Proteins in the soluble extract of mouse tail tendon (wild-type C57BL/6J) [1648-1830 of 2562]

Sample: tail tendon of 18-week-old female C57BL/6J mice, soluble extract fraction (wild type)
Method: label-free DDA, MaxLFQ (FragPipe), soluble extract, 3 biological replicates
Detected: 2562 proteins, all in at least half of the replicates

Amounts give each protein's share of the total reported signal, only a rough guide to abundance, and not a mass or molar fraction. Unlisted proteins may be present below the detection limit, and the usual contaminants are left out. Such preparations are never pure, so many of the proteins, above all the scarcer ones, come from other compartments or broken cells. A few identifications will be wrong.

gene	protein_name	share (ppm)	found_in
Timm50	Mitochondrial import inner membrane translocase subunit TIM50	41	2/3
Pgm3	Phosphoacetylglucosamine mutase	41	3/3
Hmox2	Heme oxygenase 2	41	3/3
Cdk5rap3	CDK5 regulatory subunit-associated protein 3	41	3/3
Kdelr3	ER lumen protein-retaining receptor 3	41	3/3
Rab34	Ras-related protein Rab-34	41	3/3
Alox5	Polyunsaturated fatty acid 5-lipoxygenase	41	3/3
Oplah	5-oxoprolinase	41	3/3
Scrn1	Secernin-1	41	3/3
Fibin	Fin bud initiation factor homolog	41	3/3
Antxr1	Anthrax toxin receptor 1	41	3/3
Pmpca	Mitochondrial-processing peptidase subunit alpha	41	2/3
Stx4	Syntaxin-4	41	2/3
Chp1	Calcineurin B homologous protein 1	41	3/3
Snx18	Sorting nexin 18	41	3/3
Dbt	Lipoamide acyltransferase component of branched-chain alpha-keto acid dehydrogenase complex, mitochondrial	41	3/3
Nup155	Nuclear pore complex protein Nup155	41	2/3
Mbl2	Mannose-binding protein C	40	3/3
Pex14	Peroxisomal membrane protein PEX14	40	2/3
Snrnp70	U1 small nuclear ribonucleoprotein 70 kDa	40	3/3
Acot13	Acyl-coenzyme A thioesterase 13	40	3/3
Grb2	Growth factor receptor-bound protein 2	40	3/3
Glul	Glutamine synthetase	40	3/3
Tbl1xr1	F-box-like/WD repeat-containing protein TBL1XR1	40	3/3
Use1	Vesicle transport protein USE1	40	3/3
Ykt6	Synaptobrevin homolog YKT6	40	3/3
Stab1	Stabilin-1	40	3/3
Tusc3	Dolichyl-diphosphooligosaccharide--protein glycosyltransferase subunit TUSC3	40	3/3
Drp2	Dystrophin-related protein 2	40	2/3
Tbcd	Tubulin-specific chaperone D	40	2/3
Glrx3	Glutaredoxin-3	40	3/3
Aco1	Cytoplasmic aconitate hydratase	40	3/3
Ap3d1	AP-3 complex subunit delta-1	40	3/3
Vwa8	von Willebrand factor A domain-containing protein 8	40	3/3
Bag1	BAG family molecular chaperone regulator 1	40	3/3
Bdh2	Dehydrogenase/reductase SDR family member 6	40	2/3
Sun1	SUN domain-containing protein 1	40	3/3
Acad8	Isobutyryl-CoA dehydrogenase, mitochondrial	40	3/3
Psmd14	26S proteasome non-ATPase regulatory subunit 14	39	3/3
Lima1	LIM domain and actin-binding protein 1	39	2/3
Bphl	Serine hydrolase BPHL	39	3/3
Septin10	Septin-10	39	3/3
Nt5c2	Cytosolic purine 5'-nucleotidase	39	3/3
Metap2	Methionine aminopeptidase 2	39	3/3
Gart	Trifunctional purine biosynthetic protein adenosine-3	39	3/3
Cpne2	Copine-2	39	3/3
Sae1	SUMO-activating enzyme subunit 1	39	3/3
Acot7	Cytosolic acyl coenzyme A thioester hydrolase	39	3/3
Sccpdh	Saccharopine dehydrogenase-like oxidoreductase	39	3/3
Rab23	RAB23, member RAS oncogene family	39	3/3
Gjc3	Gap junction gamma-3 protein	39	2/3
Ndrg3	Protein NDRG3	39	3/3
Itga7	Integrin alpha-7	39	3/3
Ddx21	Nucleolar RNA helicase 2	39	3/3
Tamm41	Phosphatidate cytidylyltransferase, mitochondrial	39	3/3
Ufsp2	Ufm1-specific protease 2	39	3/3
Tmx4	Thioredoxin-related transmembrane protein 4	39	2/3
Lyrm4	LYR motif-containing protein 4	39	3/3
Pmm2	Phosphomannomutase 2	38	3/3
Cd68	Macrosialin	38	3/3
Map2	Microtubule-associated protein 2	38	2/3
Sorbs1	Sorbin and SH3 domain containing 1	38	3/3
Igkv12-44	Immunoglobulin kappa variable 12-44	38	2/3
Eps15l1	Epidermal growth factor receptor substrate 15-like 1	38	3/3
Por	NADPH--cytochrome P450 reductase	38	3/3
P3h2	Prolyl 3-hydroxylase 2	38	2/3
Mtnd4	NADH-ubiquinone oxidoreductase chain 4	38	3/3
Ap3m1	AP-3 complex subunit mu-1	38	3/3
Vps52	Vacuolar protein sorting-associated protein 52 homolog	38	2/3
C1qb	Complement C1q subcomponent subunit B	38	2/3
Tubb6	Tubulin beta-6 chain	38	2/3
Lrrc47	Leucine-rich repeat-containing protein 47	38	3/3
Cd36	Platelet glycoprotein 4	38	3/3
Srsf9	Serine/arginine-rich splicing factor 9	38	3/3
Spr	Sepiapterin reductase	38	3/3
Fkbp2	Peptidyl-prolyl cis-trans isomerase FKBP2	37	3/3
Lars1	Leucine--tRNA ligase, cytoplasmic	37	3/3
Tns3	Tensin-3	37	2/3
Caprin1	Caprin-1	37	3/3
Dynlt3	Dynein light chain Tctex-type 3	37	2/3
B2m	Beta-2-microglobulin	37	3/3
Dpy19l1	Protein C-mannosyl-transferase DPY19L1	37	3/3
Praf2	PRA1 family protein 2	37	3/3
Strn3	Striatin-3	37	3/3
Cpne1	Copine-1	37	3/3
Ppa1	Inorganic pyrophosphatase	37	3/3
Mtco1	Cytochrome c oxidase subunit 1	37	2/3
Isoc1	Isochorismatase domain-containing protein 1	37	3/3
Prpf8	Pre-mRNA-processing-splicing factor 8	37	3/3
Dock11	Dedicator of cytokinesis protein 11	37	3/3
Ece1	Endothelin-converting enzyme 1	37	3/3
Ltbp1	Latent-transforming growth factor beta-binding protein 1	36	2/3
Atp6v0a1	V-type proton ATPase 116 kDa subunit a 1	36	3/3
Farsa	Phenylalanine--tRNA ligase alpha subunit	36	3/3
Tmem33	Transmembrane protein 33	36	3/3
Fkbp5	Peptidyl-prolyl cis-trans isomerase FKBP5	36	3/3
Prps1	Ribose-phosphate pyrophosphokinase 1	36	3/3
Plp1	Myelin proteolipid protein	36	2/3
Mrps34	Small ribosomal subunit protein mS34	36	3/3
Farsb	Phenylalanine--tRNA ligase beta subunit	36	3/3
Nup93	Nuclear pore complex protein Nup93	36	3/3
Hars1	Histidine--tRNA ligase, cytoplasmic	36	3/3
Ap1s1	AP-1 complex subunit sigma-1A	36	3/3
Tcirg1	T cell, immune regulator 1, ATPase, H+ transporting, lysosomal V0 protein A3	36	2/3
Ugt1a7	UDP-glucuronosyltransferase 1A7	36	3/3
Cops5	COP9 signalosome complex subunit 5	36	3/3
Arl2	ADP-ribosylation factor-like protein 2	36	3/3
Ube2d2	Ubiquitin-conjugating enzyme E2 D2	36	2/3
Pdhx	Pyruvate dehydrogenase protein X component, mitochondrial	36	3/3
Prkag1	5'-AMP-activated protein kinase subunit gamma-1	36	3/3
Myoz2	Myozenin-2	36	2/3
Vps13c	Intermembrane lipid transfer protein VPS13C	36	2/3
Slc7a5	Large neutral amino acids transporter small subunit 1	36	3/3
Hagh	Hydroxyacylglutathione hydrolase, mitochondrial	36	3/3
Stx8	Syntaxin-8	36	3/3
Pofut1	GDP-fucose protein O-fucosyltransferase 1	36	3/3
Dmd	Dystrophin	36	2/3
Eif1	Eukaryotic translation initiation factor 1	36	3/3
Cyp2f2	Cytochrome P450 2F2	36	3/3
Sdc1	Syndecan-1	36	2/3
Cdc16	Cell division cycle protein 16 homolog	36	2/3
Tmx2	Thioredoxin-related transmembrane protein 2	35	3/3
Cst3	Cystatin-C	35	2/3
Txnl1	Thioredoxin-like protein 1	35	3/3
Ankfy1	Rabankyrin-5	35	3/3
Ktn1	Kinectin	35	3/3
Rexo2	Oligoribonuclease, mitochondrial	35	3/3
Ccdc22	Coiled-coil domain-containing protein 22	35	3/3
Col6a6	Collagen alpha-6(VI) chain	35	3/3
Prkra	Interferon-inducible double-stranded RNA-dependent protein kinase activator A	35	3/3
Ranbp1	Ran-specific GTPase-activating protein	35	3/3
Camk1d	Calcium/calmodulin-dependent protein kinase type 1D	35	3/3
Rab22a	Ras-related protein Rab-22A	35	3/3
Gnao1	Guanine nucleotide-binding protein G(o) subunit alpha	35	2/3
Flii	Protein flightless-1 homolog	35	3/3
Igkv17-127	Immunoglobulin kappa variable 17-127	35	2/3
Ctsa	Lysosomal protective protein	35	3/3
Adh7	All-trans-retinol dehydrogenase [NAD(+)] ADH7	35	3/3
Smu1	WD40 repeat-containing protein SMU1	35	3/3
Cul3	Cullin-3	35	3/3
Chst14	Carbohydrate sulfotransferase 14	35	3/3
Lamtor4	Ragulator complex protein LAMTOR4	35	3/3
Selenop	Selenoprotein P	35	2/3
Epm2aip1	EPM2A-interacting protein 1	34	3/3
Lpp	Lipoma-preferred partner homolog	34	3/3
Cog7	Conserved oligomeric Golgi complex subunit 7	34	2/3
Api5	Apoptosis inhibitor 5	34	3/3
RO60	RNA-binding protein Ro60	34	2/3
Kif13b	Kinesin family member 13B	34	3/3
Serpina6	Corticosteroid-binding globulin	34	2/3
Tmlhe	Trimethyllysine dioxygenase, mitochondrial	34	3/3
Nek9	Serine/threonine-protein kinase Nek9	34	2/3
Wasf2	Actin-binding protein WASF2	34	3/3
Syne1	Nesprin-1	34	2/3
Kct2	Keratinocyte-associated transmembrane protein 2	34	2/3
Arhgef7	Rho guanine nucleotide exchange factor 7	34	3/3
Asrgl1	Isoaspartyl peptidase/L-asparaginase	34	3/3
Copg2	Coatomer subunit gamma-2	34	2/3
Stat6	Signal transducer and transcription activator 6	34	3/3
Kpna4	Importin subunit alpha-3	34	3/3
Map2k1	Dual specificity mitogen-activated protein kinase kinase 1	34	3/3
Atp6v0d1	V-type proton ATPase subunit d 1	34	3/3
Ca2	Carbonic anhydrase 2	34	2/3
Eif4e	Eukaryotic translation initiation factor 4E	34	3/3
Tfam	Transcription factor A, mitochondrial	34	3/3
Notch2	Neurogenic locus notch homolog protein 2	33	3/3
Ubash3b	Ubiquitin-associated and SH3 domain-containing protein B	33	2/3
Prkcd	Protein kinase C delta type	33	3/3
Ndufb7	NADH dehydrogenase [ubiquinone] 1 beta subcomplex subunit 7	33	3/3
Nras	GTPase NRas	33	3/3
Fgl2	Fibroleukin	33	3/3
Srpx	Sushi-repeat-containing protein SRPX	33	3/3
Eif2a	Eukaryotic translation initiation factor 2A	33	3/3
Slc43a1	Large neutral amino acids transporter small subunit 3	33	3/3
Fam162a	Protein FAM162A	33	2/3
Pfn2	Profilin-2	33	3/3
Atp6v1d	V-type proton ATPase subunit D	33	3/3
Wls	Protein wntless homolog	33	3/3
Vat1l	Synaptic vesicle membrane protein VAT-1 homolog-like	33	2/3
Selenbp1	Methanethiol oxidase	33	3/3
Gbf1	Golgi-specific brefeldin A-resistance guanine nucleotide exchange factor 1	33	3/3
Bag5	BAG family molecular chaperone regulator 5	33	3/3
Mbl1	Mannose-binding protein A	33	2/3